**LSM6 U4/U6-U5 snRNP complex subunit in Candida albicans [A0A1D8PRP0]**

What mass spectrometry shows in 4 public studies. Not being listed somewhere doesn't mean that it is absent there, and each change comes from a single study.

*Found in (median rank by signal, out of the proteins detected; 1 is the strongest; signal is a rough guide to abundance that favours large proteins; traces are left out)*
• cultured cells; rank 1400 of 3600 (3 studies, 1200 to 1500)
• bone marrow-derived macrophages (Mus musculus with Candida albicans); rank 5000 of 9300 (1 study)

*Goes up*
• Candida albicans cells | 60 min copper stress vs before copper, wild type | 1.8x (n=2)